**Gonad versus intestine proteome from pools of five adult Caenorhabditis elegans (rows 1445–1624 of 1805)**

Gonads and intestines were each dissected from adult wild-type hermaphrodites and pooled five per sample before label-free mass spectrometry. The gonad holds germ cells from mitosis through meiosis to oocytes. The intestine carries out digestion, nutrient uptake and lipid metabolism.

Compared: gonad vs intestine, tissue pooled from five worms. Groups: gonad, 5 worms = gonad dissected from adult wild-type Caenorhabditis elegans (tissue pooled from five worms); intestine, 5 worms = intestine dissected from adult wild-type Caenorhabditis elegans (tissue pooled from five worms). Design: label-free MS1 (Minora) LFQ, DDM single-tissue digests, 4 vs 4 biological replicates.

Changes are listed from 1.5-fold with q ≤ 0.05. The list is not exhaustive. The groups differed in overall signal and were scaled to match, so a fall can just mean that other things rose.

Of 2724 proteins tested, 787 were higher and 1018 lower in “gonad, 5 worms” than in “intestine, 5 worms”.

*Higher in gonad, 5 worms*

| symbol | accession | description | fold | same direction in |
| --- | --- | --- | --- | --- |
| CELE_Y54H5A.1 | Q9N393 | CAF1C_H4-bd domain-containing protein | 2.5-fold | 4/4 |
| nxt-1 | Q9U757 | NTF2-related export protein | 2.5-fold | 4/4 |
| snr-3 | Q10013 | Probable small nuclear ribonucleoprotein Sm D1 | 2.5-fold | 4/4 |
| C49H3.3 | Q9GYQ6 | UPF0642 protein YBL028C | 2.5-fold | 4/4 |
| cars-1 | O76618 | cysteine--tRNA ligase | 2.5-fold | 4/4 |
| htz-1 | Q27511 | Histone H2A.V | 2.5-fold | 4/4 |
| gtbp-1 | Q21351 | Ras GTPase-activating protein-binding protein gtbp-1 | 2.5-fold | 4/4 |
| nud-1 | G5EE74 | CS domain-containing protein | 2.5-fold | 4/4 |
| T13F2.2 | Q94045 | Putative RNA polymerase II transcriptional coactivator | 2.5-fold | 4/4 |
| cct-4 | P47208 | T-complex protein 1 subunit delta | 2.5-fold | 4/4 |
| C30H6.8 | Q9XVR3 | Thioredoxin domain-containing protein | 2.5-fold | 4/4 |
| lin-53 | P90916 | Probable histone-binding protein lin-53 | 2.5-fold | 4/4 |
| C53H9.2 | O01826 | CP-type G domain-containing protein | 2.4-fold | 4/4 |
| lsm-7 | Q23543 | Sm domain-containing protein | 2.4-fold | 4/4 |
| cct-6 | P46550 | T-complex protein 1 subunit zeta | 2.4-fold | 4/4 |
| ppm-1.G | P49595 | Protein phosphatase ppm-1.G | 2.4-fold | 4/4 |
| hrpr-1 | Q9NLD1 | Heterogeneous nuclear RibonucleoProtein (HnRNP) R homolog | 2.4-fold | 4/4 |
| fask-1 | Q17532 | FASt (FAST) Kinase related | 2.4-fold | 4/4 |
| tba-1 | H2L2E8 | Tubulin alpha chain | 2.4-fold | 4/4 |
| cct-1 | P41988 | T-complex protein 1 subunit alpha | 2.4-fold | 4/4 |
| B0035.3 | Q17432 | Macro domain-containing protein | 2.4-fold | 4/4 |
| snr-4 | Q18786 | Probable small nuclear ribonucleoprotein Sm D2 | 2.4-fold | 4/4 |
| byn-1 | Q20932 | Uncharacterized protein byn-1 | 2.4-fold | 4/4 |
| pqn-59 | O61708 | Prion-like (glutamine/asparagine-rich) domain bearing protein pqn-59 | 2.4-fold | 4/4 |
| F53E10.6 | P91318 | RRP15-like protein | 2.4-fold | 4/4 |
| cpn-1 | G5EFB5 | CPN-1 | 2.4-fold | 4/4 |
| pcn-1 | O02115 | Proliferating cell nuclear antigen | 2.4-fold | 4/4 |
| CELE_T04A8.7 | Q22137 | 1,4-alpha-glucan branching enzyme | 2.4-fold | 4/4 |
| C02B10.4 | O44444 | RRM domain-containing protein | 2.4-fold | 4/4 |
| adss-1 | P91134 | Adenylosuccinate synthetase | 2.3-fold | 4/4 |
| snu-13 | Q21568 | Small nuclear ribonucleoprotein associated homolog 13 | 2.3-fold | 4/4 |
| bag-1 | O44739 | BAG family molecular chaperone regulator 1 | 2.3-fold | 4/4 |
| CELE_T02H6.1 | A9D0C6 | WD_REPEATS_REGION domain-containing protein | 2.3-fold | 4/4 |
| ufd-1 | Q19584 | Ubiquitin fusion degradation protein 1 homolog | 2.3-fold | 4/4 |
| C04H5.1 | O45241 | Multifunctional methyltransferase subunit TRM112-like protein | 2.3-fold | 4/4 |
| pgl-1 | Q9TZQ3 | Guanyl-specific ribonuclease pgl-1 | 2.3-fold | 4/4 |
| CELE_R04F11.5 | Q8WQD7 | Mitochondrial import inner membrane translocase subunit Tim29 | 2.3-fold | 4/4 |
| rsp-4 | Q09511 | Probable splicing factor, arginine/serine-rich 4 | 2.3-fold | 4/4 |
| map-2 | H1UBK1 | Methionine aminopeptidase 2 | 2.3-fold | 4/4 |
| hsp-110 | Q05036 | Heat shock protein 110 | 2.2-fold | 4/4 |
| cmd-1 | O16305 | Calmodulin | 2.2-fold | 4/4 |
| rrsr-1 | Q9XVT0 | Ribosome biogenesis regulatory protein homolog | 2.2-fold | 4/4 |
| CELE_T08G11.1 | Q94010 | Vacuolar protein sorting-associated protein 13 | 2.2-fold | 4/4 |
| hda-1 | O17695 | Histone deacetylase 1 | 2.2-fold | 4/4 |
| cdc-37 | O02108 | Probable Hsp90 co-chaperone cdc37 | 2.2-fold | 4/4 |
| baf-1 | Q03565 | Barrier-to-autointegration factor 1 | 2.2-fold | 4/4 |
| daf-31 | O61219 | N-alpha-acetyltransferase daf-31 | 2.2-fold | 4/4 |
| gmps-1 | Q09580 | Probable GMP synthase [glutamine-hydrolyzing] | 2.2-fold | 4/4 |
| hsp-90 | Q18688 | Heat shock protein 90 | 2.2-fold | 4/4 |
| rsl-24D1 | Q17606 | Probable ribosome biogenesis protein RLP24 | 2.2-fold | 4/4 |
| mrpl-45 | Q95Y71 | Large ribosomal subunit protein mL45 | 2.2-fold | 4/4 |
| akap-1 | Q09285 | KH domain-containing protein akap-1 | 2.2-fold | 4/4 |
| snr-1 | Q17348 | Small nuclear ribonucleoprotein Sm D3 | 2.2-fold | 4/4 |
| pgam-5 | Q09422 | Serine/threonine-protein phosphatase Pgam5, mitochondrial | 2.2-fold | 4/4 |
| vig-1 | H2KYR1 | HABP4_PAI-RBP1 domain-containing protein | 2.2-fold | 4/4 |
| T19H12.2 | O01615 | Acidic leucine-rich nuclear phosphoprotein 32-related protein 2 | 2.1-fold | 4/4 |
| prmt-1 | Q9U2X0 | Protein arginine N-methyltransferase 1 | 2.1-fold | 4/4 |
| lmn-1 | Q21443 | Lamin-1 | 2.1-fold | 4/4 |
| rpb-5 | Q9N5K2 | DNA-directed RNA polymerases I, II, and III subunit RPABC1 | 2.1-fold | 4/4 |
| mrps-26 | Q95QS3 | Mitochondrial Ribosomal Protein, Small | 2.1-fold | 4/4 |
| wars-1 | G5EDY2 | tryptophan--tRNA ligase | 2.1-fold | 4/4 |
| mrps-18C | P49404 | Large ribosomal subunit protein uL3m | 2.1-fold | 4/4 |
| elc-1 | Q9BKS1 | Elongin-C | 2.1-fold | 4/4 |
| pfd-5 | Q21993 | Probable prefoldin subunit 5 | 2.1-fold | 4/4 |
| eif-6 | O62106 | Eukaryotic translation initiation factor 6 | 2.1-fold | 4/4 |
| uaf-1 | P90978 | Splicing factor U2AF 65 kDa subunit | 2-fold | 4/4 |
| lsm-3 | Q9U1W8 | U6 snRNA-associated Sm-like protein LSm3 | 2-fold | 4/4 |
| CELE_T25G3.3 | Q22792 | 60S ribosomal export protein NMD3 | 2-fold | 4/4 |
| ubl-5 | P91302 | Ubiquitin-like protein 5 | 2-fold | 4/4 |
| ZC434.8 | Q27535 | Probable arginine kinase ZC434.8 | 2-fold | 4/4 |
| rpac-19 | P34476 | Probable DNA-directed RNA polymerases I and III subunit RPAC2 | 2-fold | 4/4 |
| ran-1 | O17915 | GTP-binding nuclear protein ran-1 | 2-fold | 4/4 |
| fkb-6 | O45418 | peptidylprolyl isomerase | 2-fold | 4/4 |
| mek-5 | Q8MXD9 | KH domain-containing protein | 2-fold | 4/4 |
| iff-1 | P34563 | Eukaryotic translation initiation factor 5A-1 | 2-fold | 4/4 |
| T28D9.1 | Q10020 | Uncharacterized protein T28D9.1 | 2-fold | 4/4 |
| mag-1 | P49029 | Protein mago nashi homolog | 2-fold | 4/4 |
| djr-1.1 | P90994 | Glutathione-independent glyoxalase DJR-1.1 | 2-fold | 4/4 |
| gsy-1 | Q9U2D9 | Glycogen [starch] synthase | 2-fold | 4/4 |
| pas-7 | Q09583 | Proteasome subunit alpha type-3 | 2-fold | 4/4 |
| dpt-1 | G5ECW7 | Dipeptidyl peptidase 3 | 2-fold | 4/4 |
| pars-1 | Q22620 | proline--tRNA ligase | 1.9-fold | 4/4 |
| hel-1 | Q18212 | Spliceosome RNA helicase DDX39B homolog | 1.9-fold | 4/4 |
| clu-1 | P34466 | Clustered mitochondria protein homolog | 1.9-fold | 4/4 |
| nova-1 | A0A4V0ILI5 | KH domain-containing protein | 1.9-fold | 4/4 |
| CELE_Y65B4A.6 | Q9BL61 | RNA helicase | 1.9-fold | 4/4 |
| rnp-4 | Q21832 | RNA-binding protein rnp-4 | 1.9-fold | 4/4 |
| pbs-5 | Q9XUV0 | Proteasome subunit pbs-5 | 1.9-fold | 4/4 |
| aars-2 | O01541 | Alanine--tRNA ligase, cytoplasmic | 1.9-fold | 4/4 |
| ubc-13 | Q95XX0 | Ubiquitin-conjugating enzyme E2 13 | 1.9-fold | 4/4 |

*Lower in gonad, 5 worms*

| symbol | protein id | name | fold | same direction in |
| --- | --- | --- | --- | --- |
| R102.4 | Q21890 | Uncharacterized protein R102.4 | 2.7-fold | 4/4 |
| dhs-6 | Q09979 | SCP2 domain-containing protein | 2.7-fold | 4/4 |
| abtm-1 | G4SRS5 | ABC Transporter, Mitochondrial | 2.7-fold | 4/4 |
| aps-1 | O16369 | AP complex subunit sigma | 2.7-fold | 4/4 |
| B0250.5 | Q9XTI0 | Probable 3-hydroxyisobutyrate dehydrogenase, mitochondrial | 2.7-fold | 4/4 |
| atp-3 | Q7JNG1 | ATP synthase subunit O, mitochondrial | 2.7-fold | 4/4 |
| 4D656 | G5EBI0 | Endoplasmic reticulum transmembrane protein | 2.7-fold | 4/4 |
| cey-4 | G5EDV3 | CSD domain-containing protein | 2.7-fold | 4/4 |
| pps-1 | A0A061AE05 | Bifunctional 3'-phosphoadenosine 5'-phosphosulfate synthase pps-1 | 2.7-fold | 4/4 |
| nuo-5 | Q9N4Y8 | NADH-ubiquinone oxidoreductase 75 kDa subunit, mitochondrial | 2.7-fold | 4/4 |
| spp-10 | Q18276 | SaPosin-like Protein family | 2.7-fold | 4/4 |
| tmed-10 | Q20546 | GOLD domain-containing protein | 2.7-fold | 4/4 |
| mvk-1 | A0A8S4QB65 | MeValonate Kinase | 2.6-fold | 4/4 |
| dad-1 | P52872 | Dolichyl-diphosphooligosaccharide--protein glycosyltransferase subunit dad-1 | 2.6-fold | 4/4 |
| rab-1 | Q9UAQ6 | RAB family | 2.6-fold | 4/4 |
| CELE_F37C12.3 | Q20122 | Acyl carrier protein | 2.6-fold | 4/4 |
| rab-6.1 | P34213 | Ras-related protein rab-6.1 | 2.6-fold | 4/4 |
| C35D10.5 | Q18485 | Ubiquinol-cytochrome c chaperone domain-containing protein | 2.6-fold | 4/4 |
| Y53F4B.39 | Q95Q18 | Beta-lactamase-like protein 2 homolog | 2.6-fold | 4/4 |
| nuo-1 | Q17880 | NADH dehydrogenase [ubiquinone] flavoprotein 1, mitochondrial | 2.6-fold | 4/4 |
| rab-35 | Q9U2C3 | RAB family | 2.6-fold | 4/4 |
| mel-32 | P50432 | Serine hydroxymethyltransferase | 2.6-fold | 4/4 |
| CELE_F44E5.1 | Q9XU97 | ATP synthase subunit e, mitochondrial | 2.6-fold | 4/4 |
| mdh-2 | O02640 | Malate dehydrogenase, mitochondrial | 2.6-fold | 4/4 |
| cox-4 | Q9U329 | Cytochrome c oxidase subunit 4 | 2.6-fold | 4/4 |
| snap-29 | P83351 | Soluble NSF attachment protein 29 | 2.6-fold | 3/3 |
| CELE_M02H5.8 | A0A0K3AVS5 | 30S ribosomal protein S15 | 2.6-fold | 4/4 |
| ttr-36 | Q45EK1 | TransThyretin-Related family domain | 2.6-fold | 4/4 |
| sec-11 | Q9N3D0 | Signal peptidase complex catalytic subunit SEC11 | 2.6-fold | 4/4 |
| ech-5 | O45106 | Enoyl-CoA Hydratase | 2.6-fold | 4/4 |
| nduv-2 | Q20719 | Probable NADH dehydrogenase [ubiquinone] flavoprotein 2, mitochondrial | 2.6-fold | 4/4 |
| dnpp-1 | Q19087 | Aspartyl aminopeptidase | 2.5-fold | 4/4 |
| nduf-9 | Q9N3H3 | NmrA domain-containing protein | 2.5-fold | 4/4 |
| arf-3 | G5EFK4 | ADP-ribosylation factor | 2.5-fold | 4/4 |
| skr-3 | G5EE67 | Skp1-related protein | 2.5-fold | 4/4 |
| F58F12.1 | Q09544 | ATP synthase subunit delta, mitochondrial | 2.5-fold | 4/4 |
| CELE_Y51H1A.3 | Q9XWJ5 | NADH dehydrogenase [ubiquinone] 1 beta subcomplex subunit 8, mitochondrial | 2.5-fold | 4/4 |
| CELE_F42G8.10 | O44509 | NADH dehydrogenase [ubiquinone] 1 beta subcomplex subunit 11, mitochondrial | 2.5-fold | 4/4 |
| CELE_F32A11.1 | O62198 | Mitochondrial import inner membrane translocase subunit Tim21 | 2.5-fold | 4/4 |
| rer-1 | P52879 | Protein RER1 homolog | 2.5-fold | 4/4 |
| F37H8.5 | O17861 | GILT-like protein F37H8.5 | 2.5-fold | 4/4 |
| CELE_Y54F10AM.5 | Q9BL03 | NADH dehydrogenase [ubiquinone] 1 alpha subcomplex subunit 8 | 2.5-fold | 4/4 |
| dld-1 | O17953 | Dihydrolipoyl dehydrogenase, mitochondrial | 2.5-fold | 4/4 |
| rsp-2 | Q23120 | Probable splicing factor, arginine/serine-rich 2 | 2.5-fold | 4/4 |
| CELE_Y38E10A.24 | Q9NAI7 | Complex I-B12 | 2.4-fold | 4/4 |
| CELE_F45H10.3 | O02267 | NADH dehydrogenase [ubiquinone] 1 alpha subcomplex subunit 7 | 2.4-fold | 4/4 |
| ero-1 | Q7YTU4 | Endoplasmic reticulum oxidoreductin-1 | 2.4-fold | 4/4 |
| goa-1 | P51875 | Guanine nucleotide-binding protein G(o) subunit alpha | 2.4-fold | 4/4 |
| cpr-6 | P43510 | Cathepsin B-like cysteine proteinase 6 | 2.4-fold | 4/4 |
| mpdu-1 | Q20157 | Mannose-P-dolichol utilization defect 1 protein homolog | 2.4-fold | 4/4 |
| atp-4 | O16517 | ATP synthase-coupling factor 6, mitochondrial | 2.4-fold | 4/4 |
| fum-1 | O17214 | Probable fumarate hydratase, mitochondrial | 2.4-fold | 4/4 |
| F54A3.5 | Q9N4K0 | MICOS complex subunit Mic10 | 2.4-fold | 4/4 |
| C34B2.8 | O44955 | NADH dehydrogenase [ubiquinone] 1 alpha subcomplex subunit 13 | 2.4-fold | 4/4 |
| cdc-42 | Q05062 | Cell division control protein 42 homolog | 2.4-fold | 4/4 |
| C25H3.9 | H2KYV1 | NADH dehydrogenase [ubiquinone] 1 beta subcomplex subunit 5, mitochondrial | 2.4-fold | 4/4 |
| fkb-1 | Q20107 | peptidylprolyl isomerase | 2.4-fold | 4/4 |
| CELE_K02B12.7 | P90904 | Arf-GAP domain-containing protein | 2.4-fold | 4/4 |
| ufm-1 | P34661 | Ubiquitin-fold modifier 1 | 2.4-fold | 4/4 |
| fdps-1 | O62336 | Farnesyl pyrophosphate synthase | 2.4-fold | 4/4 |
| nsf-1 | Q94392 | Vesicle-fusing ATPase | 2.4-fold | 4/4 |
| sahd-1 | Q09374 | Deoxynucleoside triphosphate triphosphohydrolase sahd-1 | 2.4-fold | 4/4 |
| CELE_R166.2 | Q22003 | Cleft lip and palate transmembrane protein 1 homolog | 2.3-fold | 4/4 |
| hpo-18 | O16298 | ATP synthase subunit epsilon, mitochondrial | 2.3-fold | 4/4 |
| aman-1 | Q20829 | Alpha-mannosidase | 2.3-fold | 3/3 |
| CELE_Y47G6A.22 | Q8MXS8 | DeHydrogenases, Short chain | 2.3-fold | 4/4 |
| sly-1 | Q20364 | SLY1 homolog | 2.3-fold | 4/4 |
| vit-3 | Q9N4J2 | Vitellogenin-3 | 2.3-fold | 4/4 |
| CELE_ZK809.3 | Q23597 | NADH dehydrogenase [ubiquinone] 1 beta subcomplex subunit 6 | 2.3-fold | 4/4 |
| sar-1 | Q23445 | Small COPII coat GTPase SAR1 | 2.3-fold | 4/4 |
| CELE_F38A5.2 | H2KZA2 | TraB domain-containing protein | 2.3-fold | 4/4 |
| lec-10 | G5EBV4 | Galectin | 2.3-fold | 4/4 |
| ilys-5 | Q19698 | lysozyme | 2.3-fold | 4/4 |
| CELE_F55B11.3 | O17893 | DUF19 domain-containing protein | 2.2-fold | 4/4 |
| tsfm-1 | Q20819 | Elongation factor Ts, mitochondrial | 2.2-fold | 4/4 |
| plin-1 | A8WHP8 | Perilipin-1 homolog | 2.2-fold | 4/4 |
| nuo-3 | O18236 | NADH Ubiquinone Oxidoreductase | 2.2-fold | 4/4 |
| ndub-2 | Q20412 | Probable NADH dehydrogenase [ubiquinone] 1 beta subcomplex subunit 2, mitochondrial | 2.2-fold | 4/4 |
| vit-4 | P18947 | Vitellogenin-4 | 2.2-fold | 4/4 |
| CELE_Y69A2AR.18 | Q95XJ0 | ATP synthase subunit gamma | 2.2-fold | 4/4 |
| CELE_Y71H2AM.4 | Q9BL33 | NADH dehydrogenase [ubiquinone] 1 subunit C2 | 2.2-fold | 4/4 |
| vit-2 | P05690 | Vitellogenin-2 | 2.2-fold | 4/4 |
| strl-1 | O17883 | Steroidogenic acute regulatory-like protein 1 | 2.2-fold | 4/4 |
| sdhb-1 | Q09545 | Succinate dehydrogenase [ubiquinone] iron-sulfur subunit, mitochondrial | 2.2-fold | 4/4 |
| acbp-3 | Q20507 | Acyl-CoA-binding protein homolog 3 | 2.2-fold | 4/4 |
| got-2.2 | Q17994 | Aspartate aminotransferase | 2.2-fold | 4/4 |
| ech-2 | D1MN80 | Enoyl-CoA Hydratase | 2.2-fold | 4/4 |
| hacd-1 | O44608 | Hydroxy-Acyl-CoA Dehydrogenase | 2.2-fold | 4/4 |
| vit-5 | P06125 | Vitellogenin-5 | 2.1-fold | 4/4 |
| mtx-2 | P34599 | Metaxin-2 homolog | 2.1-fold | 4/4 |